Proteins co-purifying with His-tagged Psd1 from Saccharomyces cerevisiae mitochondria, compared with an untagged control

Psd1 is the mitochondrial phosphatidylserine decarboxylase of baker's yeast, the inner-membrane enzyme that converts phosphatidylserine into the non-bilayer lipid phosphatidylethanolamine. Complexes containing His-tagged Psd1 were isolated from mitochondria, resolved by blue native gel electrophoresis, and the corresponding gel region was digested and analysed. The same procedure on mitochondria from untagged wild-type yeast serves as the background control, so proteins higher on the tagged side are candidate partners of Psd1 within a large inner-membrane assembly.

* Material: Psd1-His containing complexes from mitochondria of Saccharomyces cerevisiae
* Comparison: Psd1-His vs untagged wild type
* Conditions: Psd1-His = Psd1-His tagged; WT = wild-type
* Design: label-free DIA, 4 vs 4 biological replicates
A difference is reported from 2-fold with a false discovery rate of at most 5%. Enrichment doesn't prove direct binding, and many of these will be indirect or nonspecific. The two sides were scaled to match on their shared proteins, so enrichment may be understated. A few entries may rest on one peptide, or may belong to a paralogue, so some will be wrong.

Of 366 proteins compared, 124 were enriched.

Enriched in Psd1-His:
INA17: 1000×, 4/4 agree, q=0.0002; SCO2: 120×, 4/4 agree, q=0.002; YBL059W: 110×, 4/4 agree, q=0.0002; PSD1: 84×, 4/4 agree, q=2e-05; TIM54: 48×, 4/4 agree, q=0.006; PAM17: 27×, 4/4 agree, q=0.01; IMP1: 16×, 4/4 agree, q=0.0003; MGR2: 14×, 4/4 agree, q=0.007; ATP15: 11×, 4/4 agree, q=0.001; FMP33: 11×, 4/4 agree, q=8e-05; OAC1: 11×, 4/4 agree, q=7e-05; OMA1: 11×, 4/4 agree, q=0.003; ATP10: 9.7×, 4/4 agree, q=0.04; IMP2: 9.7×, 4/4 agree, q=0.0001; SDH3: 9.5×, 4/4 agree, q=0.0003; YPR098C: 9.1×, 4/4 agree, q=8e-05; AIM39: 9.1×, 4/4 agree, q=0.0002; NDE2: 9×, 4/4 agree, q=3e-05; PIC2: 8.7×, 4/4 agree, q=7e-05; PAM16: 8.6×, 4/4 agree, q=0.04; AIM36: 8.4×, 4/4 agree, q=0.0004; FMP30: 8.4×, 4/4 agree, q=0.0002; AIM46: 8.3×, 4/4 agree, q=0.0006.
RIM2: 8.2×, 4/4 agree, q=0.01; NAT2: 8.1×, 4/4 agree, q=0.0003; YMC1: 8×, 4/4 agree, q=6e-05; ATG44: 7.9×, 4/4 agree, q=6e-05; MTC3: 7.7×, 4/4 agree, q=0.001; PET8: 7.4×, 4/4 agree, q=0.002; MRX3: 7.4×, 4/4 agree, q=6e-05; TIM17: 7.3×, 4/4 agree, q=0.006; MPC1: 7.3×, 4/4 agree, q=6e-05; FMP25: 7.3×, 4/4 agree, q=0.0002; TIM50: 7×, 4/4 agree, q=0.0004; FMP10: 6.9×, 4/4 agree, q=9e-05; FUM1: 6.7×, 4/4 agree, q=0.0002; MCP2: 6.7×, 4/4 agree, q=0.002; ODC2: 6.6×, 4/4 agree, q=0.0006; AIM19: 6.5×, 4/4 agree, q=6e-05; NDE1: 6.3×, 4/4 agree, q=7e-05; YBR255C-A: 6.3×, 4/4 agree, q=0.0002; OM45: 6.1×, 4/4 agree, q=0.01; YNL208W: 6.1×, 4/4 agree, q=0.002; YJR085C: 6×, 4/4 agree, q=0.002; PET100: 5.9×, 4/4 agree, q=0.001; AGC1: 5.8×, 4/4 agree, q=0.003.
YDL157C: 5.7×, 4/4 agree, q=8e-05; ACH1: 5.7×, 4/4 agree, q=0.0001; CPR3: 5.7×, 4/4 agree, q=0.002; COX11: 5.6×, 4/4 agree, q=0.0006; SOD2: 5.5×, 4/4 agree, q=0.0006; ATP18: 5.5×, 4/4 agree, q=0.0001; COX15: 5.5×, 4/4 agree, q=0.0001; CBP4: 5.4×, 4/4 agree, q=0.002; TIM22: 5.4×, 4/4 agree, q=0.0008; OMS1: 5.4×, 4/4 agree, q=0.005; SCO1: 5.3×, 4/4 agree, q=0.0003; DIC1: 5.2×, 4/4 agree, q=7e-05; CYT2: 5.2×, 4/4 agree, q=0.0002; MIC10: 5.2×, 4/4 agree, q=0.0001; YHB1: 5.1×, 4/4 agree, q=0.002; MIC60: 5.1×, 4/4 agree, q=0.0004; YKL065W-A: 5×, 4/4 agree, q=0.001; GGC1: 5×, 4/4 agree, q=0.0002; FSF1: 4.9×, 4/4 agree, q=0.0001; SDH4: 4.9×, 4/4 agree, q=0.0009; ECM19: 4.8×, 4/4 agree, q=0.0002; MDH1: 4.8×, 4/4 agree, q=0.0004; COX20: 4.7×, 4/4 agree, q=0.0001.
MIC26: 4.7×, 4/4 agree, q=0.0007; MPC3: 4.6×, 4/4 agree, q=0.0002; MGR3: 4.5×, 4/4 agree, q=0.0002; SDH2: 4.4×, 4/4 agree, q=0.002; GCV1: 4.4×, 4/4 agree, q=0.002; RPL24A/RPL24B: 4.4×, 4/4 agree, q=0.03; YPR010C-A: 4.4×, 4/4 agree, q=0.01; COA1: 4.3×, 4/4 agree, q=0.0004; ACO1: 4.3×, 4/4 agree, q=0.003; ODC1: 4.3×, 4/4 agree, q=0.0003; TUF1: 4.2×, 4/4 agree, q=0.005; COA3: 4.2×, 4/4 agree, q=0.0005; SDH1: 4.1×, 4/4 agree, q=0.001; RCF2: 4.1×, 4/4 agree, q=0.0001; COX14: 4.1×, 4/4 agree, q=0.006; MSS51: 4.1×, 4/4 agree, q=0.0004; LSC1: 4×, 4/4 agree, q=0.0004; CIR1: 4×, 4/4 agree, q=0.006; CIR2: 3.9×, 4/4 agree, q=0.003; MIR1: 3.9×, 4/4 agree, q=0.0002; SHY1: 3.8×, 4/4 agree, q=0.003; LSC2: 3.8×, 4/4 agree, q=0.002; LYS12: 3.8×, 4/4 agree, q=0.01.
TIM23: 3.8×, 4/4 agree, q=0.03; CIT1: 3.8×, 4/4 agree, q=0.0006; YME1: 3.7×, 4/4 agree, q=0.003; PRX1: 3.7×, 4/4 agree, q=0.0004; ILV5: 3.7×, 4/4 agree, q=0.001; AAC1: 3.7×, 4/4 agree, q=0.004; DLD1: 3.7×, 4/4 agree, q=0.007; MIC12: 3.6×, 4/4 agree, q=0.008; YHM2: 3.5×, 4/4 agree, q=0.0002; SSC1: 3.5×, 4/4 agree, q=0.004; SFC1: 3.4×, 4/4 agree, q=0.002; ALD4: 3.2×, 4/4 agree, q=0.0006; MGR1: 3.2×, 4/4 agree, q=0.0005; COX8: 2.9×, 4/4 agree, q=0.0006; IDP1: 2.9×, 4/4 agree, q=0.002; PDH1: 2.9×, 4/4 agree, q=0.009; CYC2: 2.9×, 4/4 agree, q=0.02; MIC27: 2.8×, 4/4 agree, q=0.002; RCF1: 2.8×, 4/4 agree, q=0.002; CBP3: 2.8×, 4/4 agree, q=0.006; TIM21: 2.5×, 4/4 agree, q=0.0009; IDH1: 2.3×, 4/4 agree, q=0.03; QCR9: 2.3×, 4/4 agree, q=0.01.
CBP6: 2.2×, 4/4 agree, q=0.01; PCP1: 2.2×, 4/4 agree, q=0.02; GUT2: 2×, 4/4 agree, q=0.01.

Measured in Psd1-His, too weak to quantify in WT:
NCE101: 4/4 replicates; TIM12: 4/4 replicates; INA22: 4/4 replicates; LCL3: 4/4 replicates; SPG1: 4/4 replicates; MRS4: 4/4 replicates.

The enriched proteins are mostly inner-membrane residents with varied roles: the INA17–INA22 assembly factors for the ATP synthase peripheral stalk, the copper chaperone SCO2, the carrier translocase subunits TIM54, TIM22 and TIM12, the import-motor subunits PAM16 and PAM17, the IMP1 and IMP2 protease subunits, and several metabolite carriers (OAC1, PIC2, RIM2, YMC1, MRS4). Matrix citric acid cycle enzymes such as MDH1, CIT1 and IDP1 are enriched less strongly. Because this is an affinity enrichment against an untagged background, some enriched proteins may co-migrate in the gel or bind nonspecifically rather than contact Psd1 directly.